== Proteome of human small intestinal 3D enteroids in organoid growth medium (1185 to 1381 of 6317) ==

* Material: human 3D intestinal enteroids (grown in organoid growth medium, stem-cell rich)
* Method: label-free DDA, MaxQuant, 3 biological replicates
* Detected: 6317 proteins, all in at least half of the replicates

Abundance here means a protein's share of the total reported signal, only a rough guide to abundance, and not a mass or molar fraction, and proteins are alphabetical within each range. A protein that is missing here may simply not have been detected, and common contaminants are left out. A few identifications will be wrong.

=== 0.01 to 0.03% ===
* AACS
* ABRACL
* ACAD9
* AIMP2
* AKAP9
* ALDH16A1
* ANP32E
* AP3D1
* API5
* ARFIP1
* ASAH1
* BAG6
* BANF1
* BCAT2
* BUB3
* CAMLG
* CMAS
* CNOT1
* COLGALT1
* CORO1A
* CPSF6
* CRYL1
* CSNK2A1/CSNK2A3
* CTBP2
* CTPS1
* CYRIB
* DARS2
* DAZAP1
* DDX18
* DDX25
* DDX46
* DHX30
* DKC1
* DNPEP
* DNPH1
* DPM1
* DYNC1LI2
* EHD4
* EIF3K
* EIF4A2
* ERGIC1
* FUCA1
* GALNT2
* GALNT3
* GCLC
* GDA
* GNAI3
* GOLM1
* GPS1
* H1-10
* HDAC6
* IDI1
* IGF2R
* IVD
* KYAT3
* LYN
* LYPLA2
* MAGOH
* ME1
* MTA2
* MYO5B
* NBEAL2
* NCBP1
* NCLN
* NDUFB10
* NIT2
* NPLOC4
* NSUN2
* PACSIN2
* PAFAH1B1
* PAFAH1B3
* PC
* PHPT1
* PLOD2
* PMPCB
* PNN
* PNPT1
* PON2
* PRRC1
* PSMB8
* PSMD14
* PSMD4
* PSPC1
* PYCR1
* RAB21
* RBM25
* RBM39
* RCC1
* RCN2
* RNF213
* RPL37A
* SAE1
* SARNP
* SCCPDH
* SCD
* SCFD1
* SDF4
* SF1
* SIAE
* SMARCA5
* SPCS2
* SPTLC1
* SRP68
* ST14
* STXBP2
* SUMF2
* TBCA
* TCERG1
* TES
* TFG
* THEM6
* TIMM44
* TMED4
* TMED9
* TMEM33
* TMT1B
* TPD52
* U2AF1
* UBE2K
* UNC45A
* VASP
* XPO7

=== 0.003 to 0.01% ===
* ACADM
* ADAM10
* AIFM2
* AP2M1
* AP3B1
* ARHGEF2
* ASNS
* ATP2B4
* BIN1
* CAB39
* CARMIL1
* CBX5
* CDK5RAP3
* CISD2
* CMBL
* CNPY2
* COPG2
* CTSH
* EEF1E1
* EHBP1
* EIF2AK2
* EIF3G
* EIF3H
* ESYT2
* EVPL
* EWSR1
* FKBP9
* FUBP3
* GFM1
* GNG5
* HEATR1
* HPCAL1/HPCA
* KIF13B
* KPNA4
* LAMA3
* LARP1
* MCFD2
* METAP1
* MRPL1
* MTFR1
* MTREX
* NDUFA8
* NUCB2
* NUDT21
* NUDT5
* NUP98
* OXCT1
* PCMT1
* PDCD10
* PDCD11
* PDIA5
* PFAS
* PLOD3
* PMPCA
* PRSS8
* PSMB10
* PSME3
* PTGES2
* RECQL
* RER1
* RRM1
* RRM2B
* SART3
* SBDS
* SFXN3
* SRP9
* SRPRB
* SUGT1
* TNIK
* TTC38
* TXNL1
* UBA3
* UQCRQ
* WFS1
* XRN2